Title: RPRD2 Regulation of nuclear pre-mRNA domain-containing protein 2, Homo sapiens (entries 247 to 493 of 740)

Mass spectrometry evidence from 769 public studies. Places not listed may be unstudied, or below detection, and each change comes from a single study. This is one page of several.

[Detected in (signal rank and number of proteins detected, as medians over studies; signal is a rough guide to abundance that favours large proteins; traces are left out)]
* A-498 cells  rank 2800 of 7400 (1 study)
* A549-ACE2 cells (Homo sapiens with Severe acute respiratory syndrome coronavirus 2)  rank 2500 of 5700 (3 studies, 1900 to 3700)
* pericytes  rank 2700 of 6500 (1 study)
* cultured cancer cells  rank 3000 of 8300 (1 study)
* MRC-5 cells  rank 2600 of 5900 (1 study)
* ALL-SIL cells  rank 1900 of 3300 (1 study)
* KG-1a cells  rank 2600 of 6000 (1 study)
* Ishikawa cells  rank 2500 of 5400 (2 studies, 2400 to 2500)
* SKOV3-IP1 cells  rank 2700 of 6300 (1 study)
* PSN1 cells  rank 3200 of 8900 (1 study)
* KARPAS-45 cells  rank 1900 of 3400 (1 study)
* Calu-3 cells  rank 2900 of 7400 (2 studies, 2300 to 3500)
* RD cells  rank 3000 of 7700 (2 studies, 2800 to 3200)
* SK-OV-3 cells  rank 2100 of 3900 (1 study)
* LNCaP cells  rank 2600 of 6000 (7 studies, 870 to 4200)
* HFFF-TERT fibroblasts (Homo sapiens with Vaccinia virus)  rank 2800 of 6900 (2 studies, 2200 to 3500)
* skin tumor  rank 2700 of 6500 (1 study)
* MUTZ-3 cells  rank 2200 of 4200 (1 study)
* KG-1 cells  rank 2700 of 6000 (1 study)
* MRC-5 cells (Homo sapiens with Simian adenovirus Y25 with Severe acute respiratory syndrome coronavirus 2)  rank 2600 of 5900 (1 study)
* IGROV1 cells  rank 2500 of 5200 (1 study)
* HepG2 cells  rank 2900 of 7200 (15 studies, middle half 2200 to 3900)
* ERα-CALUX cells  rank 2400 of 4700 (1 study)
* CCRF-CEM cells  rank 2100 of 3600 (1 study)
* VL-17A cells  rank 2700 of 6100 (1 study)
* MEG-01 cells  rank 3000 of 7300 (2 studies, 1400 to 4500)
* RH36 cells  rank 2300 of 4300 (1 study)
* HSC-6 cells  rank 2000 of 3200 (1 study)
* OCI cells  rank 1900 of 2900 (1 study)
* SeAx cells  rank 2000 of 3500 (1 study)
* MDA-MB-231 cells  rank 2600 of 5800 (20 studies, middle half 2200 to 3500)
* Caco-2 cells  rank 2900 of 6800 (3 studies, 2500 to 3400)
* luminal progenitor cells  rank 2700 of 5800 (1 study)
* HEK293 Flp-In cells  rank 3200 of 8400 (1 study)
* ML-2 cells  rank 2700 of 5800 (1 study)
* OCI-AML3 cells  rank 2500 of 5100 (2 studies, 2100 to 2800)
* neural stem cells  rank 3200 of 8400 (2 studies, 3100 to 3300)
* pluripotent stem cell-derived neurons  rank 2200 of 4100 (1 study)
* BT40 cells  rank 2400 of 4600 (1 study)
* A549-ACE2 cells  rank 2600 of 5700 (3 studies, 1900 to 3900)
* glioma stem cells  rank 3200 of 8500 (2 studies, 2300 to 4200)
* prostate cancer cells  rank 3200 of 8400 (2 studies, 2800 to 3600)
* dermal microvascular endothelial cells  rank 2900 of 6700 (2 studies, 1800 to 4000)
* NLF cells  rank 2100 of 3600 (1 study)
* pancreatic islets  rank 2600 of 5200 (2 studies, 1300 to 3900)
* iPSC-derived microglia  rank 2900 of 6500 (1 study)
* H1299 cells  rank 2700 of 5900 (2 studies, 2400 to 3100)
* PC-3 cells  rank 2700 of 5800 (8 studies, middle half 2400 to 3200)
* OMM2.3 cells  rank 2100 of 3300 (1 study)
* induced neurons  rank 3100 of 7600 (3 studies, 1600 to 3200)
* hepatocyte-like cells  rank 2000 of 3300 (1 study)
* OVSAHO cells  rank 2500 of 5000 (1 study)
* PEER cells  rank 2100 of 3400 (1 study)
* MOLT-16 cells  rank 2100 of 3400 (1 study)
* brain  rank 2900 of 6300 (1 study)
* A431 cells  rank 3200 of 8000 (2 studies, 2600 to 3900)
* P12-ICHIKAWA cells  rank 2100 of 3300 (1 study)
* SUP-T1 cells  rank 2000 of 3100 (1 study)
* BJ-5ta cells  rank 2900 of 6400 (1 study)
* Huh1 cells  rank 2800 of 5900 (2 studies, 1900 to 3700)
* cerebral organoids  rank 3000 of 6800 (5 studies, 2500 to 3700)
* BE(2)-C cells  rank 2700 of 5400 (2 studies, 1700 to 3700)
* SK-BR-3 cells  rank 2800 of 5700 (2 studies, 1900 to 3600)
* Burkitt lymphoma tumor  rank 2500 of 4900 (1 study)
* iPSC-derived cortical neurons  rank 2700 of 5500 (2 studies, 2200 to 3200)
* H9 embryonic stem cells  rank 2500 of 4600 (1 study)
* cerebellum  rank 2300 of 3900 (1 study)
* LS174T cells  rank 2900 of 6000 (1 study)
* U-87 MG cells  rank 3300 of 7900 (2 studies, 3200 to 3300)
* NB4 cells  rank 2600 of 4900 (2 studies)
* OV81.2 cells  rank 3100 of 7200 (1 study)
* PNT1A cells  rank 2700 of 5300 (1 study)
* SW620 cells  rank 3000 of 6700 (4 studies, 1700 to 4100)
* SK-MEL-147 cells  rank 3300 of 8000 (1 study)
* A549 cells (Homo sapiens with Severe acute respiratory syndrome coronavirus 2)  rank 2900 of 6000 (2 studies, 2600 to 3200)
* kidney tubulointerstitium  rank 3100 of 6800 (1 study)
* THP-1 macrophages  rank 2800 of 5500 (5 studies, 2200 to 3200)
* SK-N-SH cells (Homo sapiens with Severe acute respiratory syndrome coronavirus 2)  rank 2500 of 4600 (1 study)
* K562 cells  rank 2900 of 6200 (19 studies, middle half 2200 to 3600)
* cancer-associated fibroblasts  rank 3100 of 6700 (2 studies, 2000 to 4100)
* NIH:OVCAR-3 cells  rank 2600 of 4900 (1 study)
* lung  rank 3300 of 7800 (2 studies, 2900 to 3700)
* AML cells  rank 2900 of 5800 (4 studies, 920 to 3600)
* mature monocyte-derived dendritic cells (Homo sapiens with human herpesvirus 1)  rank 2300 of 3800 (1 study)
* KMS-34 cells  rank 2600 of 4700 (1 study)
* EA.hy926 cells  rank 3400 of 7900 (2 studies, 3000 to 3800)
* Caco-2 cells (Homo sapiens with Severe acute respiratory syndrome coronavirus 2)  rank 2700 of 5100 (4 studies, 2300 to 3100)
* pancreatic neuroendocrine neoplasm  rank 3200 of 7000 (1 study)
* iPSC-derived neurons  rank 3200 of 6900 (5 studies, 2100 to 4500)
* colon cancer cells  rank 3000 of 6100 (1 study)
* hTERT RPE-1 cells  rank 3400 of 7800 (2 studies, 2300 to 4500)
* AC16 cells  rank 3100 of 6500 (2 studies, 2400 to 3800)
* T2 cells  rank 2700 of 4700 (1 study)
* kidney cortex  rank 3100 of 6200 (1 study)
* RCC4 cells  rank 3100 of 6300 (1 study)
* SK-N-BE(2)-C cells  rank 2700 of 4700 (1 study)
* mobilized peripheral blood CD34+ cells  rank 3600 of 8300 (1 study)
* MFM223 and MDA-MB-231 cells  rank 3300 of 6900 (1 study)
* synovial membrane  rank 3300 of 7000 (1 study)
* CHME3 cells  rank 2400 of 3800 (1 study)
* NCI-H1975 cells  rank 3500 of 7900 (1 study)
* iPSC-derived myoblasts  rank 3000 of 5700 (1 study)
* kidney tubules  rank 2800 of 5000 (1 study)
* kidney tubular epithelial cells  rank 3800 of 9200 (1 study)
* lymphoma cell lines  rank 3800 of 9100 (1 study)
* SK-N-SH cells  rank 2300 of 3300 (1 study)
* T cells  rank 2800 of 4700 (2 studies, 2400 to 3100)
* iPSC-derived endothelial cells  rank 3300 of 6700 (1 study)
* OMM2.5 cells  rank 2300 of 3400 (1 study)
* OVCAR-8 cells  rank 3200 of 6300 (2 studies, 2300 to 4100)
* urothelial tumoroids  rank 2500 of 3800 (1 study)
* HEK293A cells  rank 2700 of 4400 (1 study)
* LPS141 cells  rank 3300 of 6600 (1 study)
* ovarian tumor  rank 3500 of 7300 (3 studies, 2000 to 4000)
* bone marrow plasma cells  rank 2900 of 4900 (2 studies, 2600 to 3200)
* neural progenitor cells  rank 3500 of 7300 (3 studies, 2800 to 3900)
* melanoma cells  rank 3600 of 7400 (1 study)
* MV4-11 cells  rank 3500 of 7000 (4 studies, 2200 to 4200)
* HSMM-C3 cells  rank 2700 of 4100 (1 study)
* bladder cancer cell lines  rank 2900 of 4900 (1 study)
* OECM-1 cells  rank 3400 of 6700 (1 study)
* NCI-H292 cells  rank 3200 of 6000 (1 study)
* granulosa cells  rank 2900 of 4600 (1 study)
* BLM cells  rank 3700 of 7700 (1 study)
* colorectal tumor  rank 3800 of 8000 (2 studies, 3300 to 4300)
* prostate cancer organoids  rank 3500 of 7100 (1 study)
* brain microvascular endothelial cells  rank 3100 of 5300 (3 studies, 2900 to 3600)
* KURAMOCHI cells  rank 3000 of 5100 (1 study)
* leukemic stem/progenitor cells  rank 3700 of 7800 (1 study)
* mature monocyte-derived dendritic cells (Homo sapiens with human herpesvirus 2)  rank 2600 of 3800 (1 study)
* breast  rank 3400 of 6600 (2 studies, 2300 to 4600)
* breast tumor  rank 3000 of 4900 (3 studies, 2000 to 3500)
* UM-UC-3 cells  rank 3100 of 5200 (1 study)
* iPSC-derived astrocytes (Homo sapiens with JC polyomavirus)  rank 3700 of 7600 (1 study)
* GAMG cells  rank 3700 of 7400 (1 study)
* HUVEC  rank 3700 of 7500 (4 studies, 3400 to 4100)
* aortic endothelial cells  rank 4000 of 8600 (1 study)
* HMy2.C1R cells  rank 3800 of 7700 (1 study)
* skin fibroblasts  rank 3500 of 6500 (2 studies, 1800 to 5100)
* brain organoids (Homo sapiens with Oropouche virus)  rank 3100 of 5200 (1 study)
* retinal pigment epithelium  rank 3700 of 7100 (1 study)
* brain endothelial cells  rank 4000 of 8500 (1 study)
* lung tumor  rank 3600 of 6600 (3 studies, 2300 to 4600)
* dental pulp stem cells  rank 2900 of 4400 (1 study)
* iPSC-derived cardiomyocyte differentiation culture  rank 2900 of 4400 (1 study)
* KM12SM cells  rank 3600 of 6700 (1 study)
* HFF-1 cells  rank 3800 of 7200 (2 studies, 3000 to 4500)
* DLD-1 cells  rank 3300 of 5600 (6 studies, 1300 to 4100)
* monocyte-derived macrophages  rank 3500 of 6300 (2 studies, 3400 to 3600)
* pluripotent stem cells  rank 3400 of 5600 (1 study)
* stem cell-derived islets  rank 3100 of 4700 (1 study)
* intestinal epithelial cell monolayers  rank 3300 of 5500 (1 study)
* SW480 cells  rank 3700 of 6900 (7 studies, 1700 to 4500)
* HBEC3-KT cells  rank 3100 of 4600 (1 study)
* U251 cells  rank 3700 of 6600 (2 studies, 3600 to 3800)
* AC16 cells (Homo sapiens with Severe acute respiratory syndrome coronavirus 2)  rank 3000 of 4400 (1 study)
* T47D cells  rank 3500 of 5900 (3 studies, 1500 to 3700)
* LGG275 astrocytoma cells  rank 3300 of 5300 (1 study)
* differentiated neural progenitor cells  rank 3500 of 5900 (1 study)
* ES-2 cells  rank 3200 of 4800 (1 study)
* PANC-1 cells  rank 3900 of 7200 (4 studies, 2100 to 4100)
* neurons  rank 3500 of 5800 (1 study)
* H460 cells  rank 3200 of 4800 (2 studies, 2100 to 4300)
* myotubes  rank 3200 of 4800 (1 study)
* skin  rank 3200 of 4800 (1 study)
* organotypic epidermis  rank 3800 of 6700 (1 study)
* endothelial colony forming cells  rank 4200 of 8300 (1 study)
* iPSC-derived cardiac cells  rank 3800 of 6800 (1 study)
* ovarian carcinoma  rank 3100 of 4400 (1 study)
* low-grade serous ovarian carcinoma cell lines  rank 3400 of 5500 (1 study)
* HFF-1 cells (Homo sapiens with Human betaherpesvirus 5)  rank 3300 of 5100 (1 study)
* pancreatic tumor  rank 4300 of 8200 (2 studies, 4100 to 4400)
* exocrine pancreas  rank 3900 of 6700 (1 study)
* telencephalic organoids  rank 3600 of 5900 (1 study)
* liver endothelial cells  rank 4300 of 8400 (1 study)
* colon organoids  rank 4100 of 7500 (1 study)
* metastatic pancreatic ductal adenocarcinoma tumor  rank 4000 of 7000 (1 study)
* kidney endothelial cells  rank 4400 of 8500 (1 study)
* double-positive cells  rank 3600 of 5800 (1 study)
* TEX cells  rank 3900 of 6800 (1 study)
* lung endothelial cells  rank 4400 of 8500 (1 study)
* astrocytes (Homo sapiens with Human immunodeficiency virus 1 with Severe acute respiratory syndrome coronavirus 2)  rank 3600 of 5600 (1 study)
* head and neck squamous cell carcinoma tumor  rank 4600 of 9200 (1 study)
* pancreas  rank 3800 of 6300 (2 studies, 3200 to 4500)
* WM239A cells  rank 4100 of 7200 (1 study)
* CaOV3 cells  rank 3400 of 5000 (1 study)
* QBI-293 cells  rank 4100 of 7000 (1 study)
* stem cell-derived cerebral organoids  rank 3600 of 5600 (1 study)
* colon mucosa  rank 3400 of 4900 (1 study)
* PEO1 cells  rank 3900 of 6300 (1 study)
* pleura  rank 3600 of 5500 (1 study)
* proximal tubular epithelial cells  rank 3900 of 6400 (1 study)
* choroid plexus organoids  rank 3900 of 6300 (1 study)
* articular chondrocytes  rank 4200 of 7200 (1 study)
* KM12C cells  rank 4100 of 6800 (1 study)
* NCI-H2030 cells  rank 3700 of 5600 (2 studies, 3200 to 4200)
* iPSC-derived astrocytes  rank 3900 of 6000 (2 studies, 3700 to 4100)
* HEL cells  rank 3700 of 5500 (1 study)
* patient-derived tumoroids  rank 4100 of 6600 (1 study)
* cardiac endothelial cells  rank 4600 of 8400 (1 study)
* liver metastasis  rank 4200 of 7000 (1 study)
* astrocytes (Homo sapiens with Severe acute respiratory syndrome coronavirus 2)  rank 3800 of 5600 (1 study)
* valve interstitial cells  rank 4400 of 7600 (1 study)
* cultured adipocytes  rank 3900 of 6000 (1 study)
* MDA-MB-231-LM2 cells  rank 3800 of 5600 (1 study)
* SW1463 cells  rank 4700 of 8600 (1 study)
* cholangiocytes  rank 4400 of 7500 (1 study)
* synovial fibroblasts  rank 3900 of 6000 (1 study)
* A549-ACE2 cells (Homo sapiens with Severe acute respiratory syndrome-related coronavirus)  rank 3900 of 5700 (1 study)
* bronchial epithelial cells  rank 3800 of 5500 (1 study)
* liver sinusoidal endothelial cells  rank 4300 of 6800 (1 study)
* astrocytes  rank 3900 of 5600 (1 study)
* SK-MEL-2 cells  rank 4200 of 6600 (1 study)
* enteroids  rank 4200 of 6300 (1 study)
* blood outgrowth endothelial cells  rank 4800 of 8300 (1 study)
* kidney  rank 4200 of 6400 (1 study)
* HFFF2 cells (Homo sapiens with Human betaherpesvirus 5)  rank 4400 of 6800 (1 study)
* microglia  rank 4600 of 7200 (1 study)
* colon goblet cells  rank 4500 of 6800 (1 study)
* iPSC-derived midbrain progenitor cells  rank 4600 of 6700 (1 study)
* mesangial cells  rank 4700 of 6800 (1 study)
* placenta barrier model  rank 4900 of 7000 (1 study)
* EBC-1 cells  rank 4900 of 7100 (1 study)
* prefrontal cortex  rank 5700 of 8500 (1 study)
* iPSC-derived macrophages  rank 5900 of 9100 (1 study)
* iPSC-derived dopaminergic neurons  rank 5900 of 8800 (1 study)

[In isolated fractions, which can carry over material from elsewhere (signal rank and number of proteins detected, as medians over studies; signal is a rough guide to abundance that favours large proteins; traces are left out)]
* HEK293 cells, chromatin  rank 370 of 4500 (1 study)
* Huh7 cells, nucleus  rank 470 of 4200 (1 study)
* fibroblasts, nucleus (Homo sapiens with Murine respirovirus)  rank 610 of 6600 (1 study)
* fibroblasts, nucleus  rank 630 of 6600 (1 study)
* HL-60 cells, nucleus  rank 320 of 1300 (1 study)
* RPE1 cells, chromatin  rank 690 of 4600 (1 study)
* HEK293 cells, Sarkosyl-soluble fraction  rank 860 of 3300 (1 study)
* HEK293F cells, nucleus  rank 1100 of 5100 (1 study)
* KBM-7 cells, chromatin  rank 910 of 3200 (1 study)
* foreskin fibroblasts, nucleus  rank 1100 of 4500 (1 study)
* BLaER1 cells, chromatin  rank 1300 of 4800 (1 study)
* naive pluripotent stem cells, chromatin  rank 1600 of 5600 (1 study)

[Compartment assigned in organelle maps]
* nucleus  U2OS cells, NCI-H1568 cells, NCI-H2009 cells, Flp-In 293 cells, HEK293 cells, SGBS preadipocytes, iNeurons, CFBE41o- cells

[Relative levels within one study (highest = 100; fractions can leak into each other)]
* prostate cancer cell lines 100, bone cancer cell lines 99, esophagus cancer cell lines 82, autonomic ganglia cancer cell lines 81, down to pleura cancer cell lines 32
* HCC1187 cells 100, LCC2 cells 78, MCF7 cells 74, HCC1954 cells 69, down to HCC1937 cells 43
* HCC1599 cells 100, MDA-MB-453 cells 85, MDA-MB-468 cells 64, BT-549 cells 60, down to HCC1937 cells 44
* embryoid bodies 100, induced pluripotent stem cells 83, foreskin fibroblasts 51
* RS4;11 cells 100, SKM-1 cells 98, PLB-985 cells 98, UT-7 cells 96, down to HL-60 cells 35
* A375 cells 100, RPMI-7951 cells 74, SH-4 cells 55, G-361 cells 48, down to SK-MEL-1 cells 39
* HEK293T cells 100, HCT116 cells 80, RPE1 cells 66, U2OS cells 57
* MCF7 cells 100, SK-MEL-147 cells 77, NCI-H1975 cells 70, BLM cells 60, down to LPS141 cells 48